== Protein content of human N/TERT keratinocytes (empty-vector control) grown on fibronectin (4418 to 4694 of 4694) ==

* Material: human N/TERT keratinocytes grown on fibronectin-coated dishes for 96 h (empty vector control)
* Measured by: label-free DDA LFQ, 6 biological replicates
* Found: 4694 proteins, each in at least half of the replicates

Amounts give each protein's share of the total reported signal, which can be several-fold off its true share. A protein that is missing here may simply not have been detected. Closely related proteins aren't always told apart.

* ZBTB7A	3.3 ppm, detected in 3 of 6
* MTSS1	3.3 ppm, detected in 3 of 6
* NAA16	3.3 ppm, detected in 4 of 6
* PNKP	3.3 ppm, detected in 3 of 6
* LDLRAP1	3.3 ppm, detected in 3 of 6
* PATJ	3.3 ppm, detected in 4 of 6
* NUDT16L1	3.2 ppm, detected in 3 of 6
* PTGR3	3.2 ppm, detected in 4 of 6
* GRPEL2	3.2 ppm, detected in 3 of 6
* TRAPPC2L	3.2 ppm, detected in 3 of 6
* NCAPG2	3.2 ppm, detected in 3 of 6
* MRPL30	3.2 ppm, detected in 4 of 6
* TBC1D22A	3.2 ppm, detected in 3 of 6
* FADS3	3.2 ppm, detected in 4 of 6
* BPI	3.2 ppm, detected in 3 of 6
* TOP3B	3.2 ppm, detected in 3 of 6
* SYNPO	3.2 ppm, detected in 3 of 6
* STK25	3.2 ppm, detected in 3 of 6
* MED24	3.2 ppm, detected in 3 of 6
* PAXBP1	3.2 ppm, detected in 3 of 6
* RAB3B	3.2 ppm, detected in 3 of 6
* STAT5B/STAT5A	3.2 ppm, detected in 3 of 6
* LAMTOR4	3.2 ppm, detected in 3 of 6
* SMAD1	3.2 ppm, detected in 3 of 6
* TCEAL4	3.1 ppm, detected in 3 of 6
* SPOUT1	3.1 ppm, detected in 3 of 6
* SMC6	3.1 ppm, detected in 3 of 6
* TMEM120A	3.1 ppm, detected in 4 of 6
* CEP41	3.1 ppm, detected in 4 of 6
* ELOF1	3.1 ppm, detected in 3 of 6
* PCLAF	3.1 ppm, detected in 3 of 6
* CENPM	3.1 ppm, detected in 4 of 6
* INTS10	3.1 ppm, detected in 3 of 6
* NFKBIB	3.1 ppm, detected in 4 of 6
* TCF25	3.1 ppm, detected in 4 of 6
* UBL7	3.1 ppm, detected in 3 of 6
* TCIRG1	3.1 ppm, detected in 3 of 6
* LRP8	3 ppm, detected in 4 of 6
* INTS5	3 ppm, detected in 3 of 6
* MEA1	3 ppm, detected in 3 of 6
* SYTL1	3 ppm, detected in 4 of 6
* ALAS1	3 ppm, detected in 3 of 6
* MCRIP1	3 ppm, detected in 3 of 6
* MON1B	3 ppm, detected in 3 of 6
* POLB	3 ppm, detected in 3 of 6
* PYROXD1	3 ppm, detected in 3 of 6
* GEMIN6	3 ppm, detected in 3 of 6
* CROT	3 ppm, detected in 4 of 6
* PMM1	3 ppm, detected in 4 of 6
* TMED1	3 ppm, detected in 3 of 6
* IFI44L	3 ppm, detected in 3 of 6
* MKNK1	3 ppm, detected in 4 of 6
* STX8	3 ppm, detected in 3 of 6
* FDX2	3 ppm, detected in 3 of 6
* RBM5	3 ppm, detected in 3 of 6
* MED4	3 ppm, detected in 3 of 6
* ANGEL2	3 ppm, detected in 4 of 6
* PMS1	3 ppm, detected in 5 of 6
* OXR1	3 ppm, detected in 3 of 6
* RAPGEF2	3 ppm, detected in 3 of 6
* RAB5IF	3 ppm, detected in 3 of 6
* OTUD7B	2.9 ppm, detected in 3 of 6
* RAF1	2.9 ppm, detected in 5 of 6
* NAGLU	2.9 ppm, detected in 3 of 6
* DDHD2	2.9 ppm, detected in 3 of 6
* CHRAC1	2.9 ppm, detected in 4 of 6
* RAB27A	2.9 ppm, detected in 3 of 6
* RFK	2.9 ppm, detected in 3 of 6
* MIB1	2.9 ppm, detected in 3 of 6
* RRN3	2.9 ppm, detected in 3 of 6
* IFT74	2.9 ppm, detected in 4 of 6
* LMF2	2.9 ppm, detected in 3 of 6
* DAPP1	2.9 ppm, detected in 3 of 6
* SPINT1	2.8 ppm, detected in 3 of 6
* USP22	2.8 ppm, detected in 3 of 6
* DDX31	2.8 ppm, detected in 3 of 6
* TIMM10B	2.8 ppm, detected in 3 of 6
* DHX33	2.8 ppm, detected in 4 of 6
* TARBP1	2.8 ppm, detected in 3 of 6
* SFSWAP	2.8 ppm, detected in 4 of 6
* AFTPH	2.8 ppm, detected in 4 of 6
* ITSN2	2.8 ppm, detected in 4 of 6
* ERCC1	2.8 ppm, detected in 3 of 6
* FNBP4	2.8 ppm, detected in 4 of 6
* QPCTL	2.7 ppm, detected in 3 of 6
* GCFC2	2.7 ppm, detected in 3 of 6
* KIFC1	2.7 ppm, detected in 3 of 6
* ZZEF1	2.7 ppm, detected in 3 of 6
* GFM2	2.7 ppm, detected in 3 of 6
* DDA1	2.7 ppm, detected in 3 of 6
* HPS5	2.7 ppm, detected in 4 of 6
* POLR2F	2.7 ppm, detected in 3 of 6
* NR3C1	2.7 ppm, detected in 4 of 6
* WFS1	2.6 ppm, detected in 3 of 6
* CUSTOS	2.6 ppm, detected in 3 of 6
* VIPAS39	2.6 ppm, detected in 4 of 6
* KIDINS220	2.6 ppm, detected in 3 of 6
* TACC2	2.6 ppm, detected in 3 of 6
* SLC35A4	2.6 ppm, detected in 3 of 6
* KNTC1	2.6 ppm, detected in 4 of 6
* CEBPD	2.6 ppm, detected in 3 of 6
* LOC400499	2.6 ppm, detected in 3 of 6
* KIFAP3	2.6 ppm, detected in 4 of 6
* HAUS5	2.6 ppm, detected in 3 of 6
* PEX11B	2.6 ppm, detected in 3 of 6
* NOL8	2.5 ppm, detected in 3 of 6
* PPP4R3B	2.5 ppm, detected in 4 of 6
* CLIP2	2.5 ppm, detected in 3 of 6
* BUB1B	2.5 ppm, detected in 4 of 6
* CMIP	2.5 ppm, detected in 3 of 6
* ESRRA/ESRRB	2.5 ppm
* WDR45	2.5 ppm, detected in 3 of 6
* DOCK1	2.5 ppm, detected in 3 of 6
* TSC2	2.5 ppm, detected in 3 of 6
* FAM210A	2.5 ppm, detected in 3 of 6
* MTX3	2.5 ppm, detected in 3 of 6
* CTDP1	2.5 ppm, detected in 3 of 6
* TTC9C	2.5 ppm, detected in 3 of 6
* NUF2	2.5 ppm, detected in 3 of 6
* GCAT	2.5 ppm, detected in 3 of 6
* CSNK1G3	2.5 ppm, detected in 4 of 6
* ZDHHC5	2.4 ppm, detected in 3 of 6
* UBAC2	2.4 ppm, detected in 4 of 6
* KIF13B	2.4 ppm, detected in 3 of 6
* POFUT2	2.4 ppm, detected in 3 of 6
* HDHD3	2.4 ppm, detected in 3 of 6
* TOR2A	2.4 ppm, detected in 3 of 6
* DHODH	2.4 ppm, detected in 3 of 6
* TMEM102	2.4 ppm, detected in 4 of 6
* UPF3B	2.4 ppm, detected in 4 of 6
* TRAPPC2B/TRAPPC2	2.4 ppm, detected in 3 of 6
* CIAO2A	2.4 ppm, detected in 4 of 6
* ZNRF2	2.4 ppm, detected in 3 of 6
* CDKN2AIPNL	2.4 ppm, detected in 3 of 6
* PCIF1	2.4 ppm, detected in 3 of 6
* NIPBL	2.3 ppm, detected in 3 of 6
* LRRC8E	2.3 ppm, detected in 3 of 6
* CYP4F11	2.3 ppm, detected in 3 of 6
* ERF	2.3 ppm, detected in 3 of 6
* DPH1	2.3 ppm, detected in 3 of 6
* YIPF6	2.3 ppm, detected in 3 of 6
* ZMYM2	2.3 ppm, detected in 4 of 6
* NDUFAF1	2.3 ppm, detected in 3 of 6
* PDXP	2.3 ppm, detected in 3 of 6
* PDPK1/PDPK2P	2.3 ppm, detected in 3 of 6
* GOLGA1	2.3 ppm, detected in 3 of 6
* SMYD3	2.3 ppm, detected in 4 of 6
* FAT2	2.2 ppm, detected in 3 of 6
* UBE2E3/UBE2E2	2.2 ppm, detected in 3 of 6
* POTEKP	2.2 ppm, detected in 3 of 6
* H7C0S8, Argininosuccinate lyase	2.2 ppm, detected in 4 of 6
* MED16	2.2 ppm, detected in 3 of 6
* POMK	2.2 ppm, detected in 3 of 6
* MKKS	2.2 ppm, detected in 3 of 6
* TNFRSF10B	2.2 ppm, detected in 3 of 6
* CTNNBIP1	2.2 ppm, detected in 3 of 6
* DVL3	2.2 ppm, detected in 3 of 6
* TWSG1	2.2 ppm, detected in 3 of 6
* SSNA1	2.1 ppm, detected in 3 of 6
* CRADD	2.1 ppm, detected in 4 of 6
* HPS6	2.1 ppm, detected in 3 of 6
* RIOK3	2.1 ppm, detected in 3 of 6
* NEPRO	2.1 ppm, detected in 4 of 6
* HDAC3	2.1 ppm, detected in 4 of 6
* ABCC5	2.1 ppm, detected in 4 of 6
* SLC25A20	2.1 ppm, detected in 3 of 6
* TAF6	2.1 ppm, detected in 3 of 6
* ATRX	2.1 ppm, detected in 4 of 6
* TBC1D2B	2.1 ppm, detected in 3 of 6
* HSD17B11	2 ppm, detected in 3 of 6
* OAS1	2 ppm, detected in 3 of 6
* DALRD3	2 ppm, detected in 3 of 6
* COMMD7	2 ppm, detected in 3 of 6
* UBAC1	2 ppm, detected in 3 of 6
* RANBP6	2 ppm, detected in 3 of 6
* NAA40	2 ppm, detected in 4 of 6
* EFR3A	2 ppm, detected in 3 of 6
* TRRAP	2 ppm, detected in 3 of 6
* IGF1R	2 ppm, detected in 3 of 6
* MPV17	2 ppm, detected in 3 of 6
* TOR4A	2 ppm, detected in 3 of 6
* CPQ	2 ppm, detected in 3 of 6
* TK2	2 ppm, detected in 3 of 6
* MED14	2 ppm, detected in 3 of 6
* ALG8	2 ppm, detected in 3 of 6
* PPP3CB	1.9 ppm, detected in 3 of 6
* POLR3C	1.9 ppm, detected in 3 of 6
* GINS2	1.9 ppm, detected in 3 of 6
* DDX28	1.9 ppm, detected in 3 of 6
* PIGO	1.9 ppm, detected in 3 of 6
* HPSE	1.8 ppm, detected in 4 of 6
* IP6K1	1.8 ppm, detected in 4 of 6
* POLE	1.8 ppm, detected in 3 of 6
* ELP6	1.8 ppm, detected in 3 of 6
* TLR2	1.8 ppm, detected in 3 of 6
* DECR2	1.8 ppm, detected in 3 of 6
* NMRK1	1.8 ppm, detected in 3 of 6
* DNAJB14	1.8 ppm, detected in 3 of 6
* COQ8B	1.8 ppm, detected in 3 of 6
* LRCH1	1.8 ppm, detected in 3 of 6
* CDYL	1.8 ppm, detected in 3 of 6
* ALG9	1.8 ppm, detected in 3 of 6
* SLC39A10	1.8 ppm, detected in 3 of 6
* ZYG11B	1.8 ppm, detected in 3 of 6
* TBC1D17	1.7 ppm, detected in 3 of 6
* ITPRIP	1.7 ppm, detected in 3 of 6
* DSN1	1.7 ppm, detected in 3 of 6
* ARHGEF28	1.7 ppm, detected in 3 of 6
* AMPD3	1.7 ppm, detected in 3 of 6
* ELP5	1.7 ppm, detected in 3 of 6
* GPR107	1.7 ppm, detected in 3 of 6
* ITM2B	1.7 ppm, detected in 3 of 6
* TGFBR2	1.7 ppm, detected in 3 of 6
* BNC1	1.6 ppm, detected in 3 of 6
* GCC2	1.6 ppm, detected in 3 of 6
* NF2	1.6 ppm, detected in 3 of 6
* SUPT7L	1.6 ppm, detected in 4 of 6
* ZGPAT	1.6 ppm, detected in 3 of 6
* UBASH3B	1.6 ppm, detected in 3 of 6
* POP4	1.6 ppm, detected in 3 of 6
* MDP1	1.6 ppm, detected in 3 of 6
* ATG12	1.6 ppm, detected in 3 of 6
* WBP4	1.6 ppm, detected in 3 of 6
* PHKA2	1.5 ppm, detected in 3 of 6
* GGT7	1.5 ppm, detected in 3 of 6
* PDCD2	1.5 ppm, detected in 3 of 6
* DUS3L	1.5 ppm, detected in 3 of 6
* PRUNE1	1.5 ppm, detected in 3 of 6
* CAAP1	1.5 ppm, detected in 3 of 6
* MED25	1.5 ppm, detected in 3 of 6
* ABI2	1.5 ppm, detected in 3 of 6
* PLCB4	1.4 ppm, detected in 3 of 6
* SIRT2	1.4 ppm, detected in 3 of 6
* PLTP	1.4 ppm, detected in 3 of 6
* ELP4	1.4 ppm, detected in 3 of 6
* METTL26	1.4 ppm, detected in 3 of 6
* NXT1/NXT2	1.4 ppm, detected in 3 of 6
* ORC6	1.4 ppm, detected in 3 of 6
* HERC2	1.3 ppm, detected in 3 of 6
* EHMT2	1.3 ppm, detected in 3 of 6
* PI4K2B	1.3 ppm, detected in 3 of 6
* SOS1	1.3 ppm, detected in 3 of 6
* TMEM87B	1.3 ppm, detected in 3 of 6
* USP46/USP12	1.3 ppm, detected in 3 of 6
* TUT7	1.3 ppm, detected in 3 of 6
* CCDC97	1.3 ppm, detected in 3 of 6
* NDUFAF7	1.2 ppm, detected in 3 of 6
* APIP	1.2 ppm, detected in 3 of 6
* RPP38	1.2 ppm, detected in 3 of 6
* TTC5	1.2 ppm, detected in 3 of 6
* GSTZ1	1.2 ppm, detected in 3 of 6
* TAF2	1.2 ppm, detected in 3 of 6
* UBE2J1	1.1 ppm, detected in 3 of 6
* HEATR5A	1.1 ppm, detected in 3 of 6
* PIK3CB	1.1 ppm, detected in 3 of 6
* BRD7	1.1 ppm, detected in 3 of 6
* CASP2	1.1 ppm, detected in 3 of 6
* TMEM209	1.1 ppm, detected in 3 of 6
* UGT8	1.1 ppm, detected in 3 of 6
* OMA1	1 ppm, detected in 3 of 6
* DENND4C	1 ppm, detected in 3 of 6
* HMMR	0.96 ppm, detected in 3 of 6
* VARS2	0.93 ppm, detected in 3 of 6
* HAUS1	0.91 ppm, detected in 3 of 6
* ABCC4	0.91 ppm, detected in 3 of 6
* CCND2	0.9 ppm, detected in 3 of 6
* SP110	0.9 ppm, detected in 3 of 6
* TTC39B	0.86 ppm, detected in 3 of 6
* TEFM	0.84 ppm, detected in 3 of 6
* HLCS	0.81 ppm, detected in 3 of 6
* CHD1L	0.66 ppm, detected in 3 of 6
* PCMTD1	0.63 ppm, detected in 3 of 6
* ACOT11	0.63 ppm, detected in 3 of 6
* RAB3IP	0.61 ppm, detected in 3 of 6
* SMG7	0.56 ppm, detected in 3 of 6
* TAF8	0.34 ppm, detected in 3 of 6
* RXRA/RXRG	0.32 ppm, detected in 3 of 6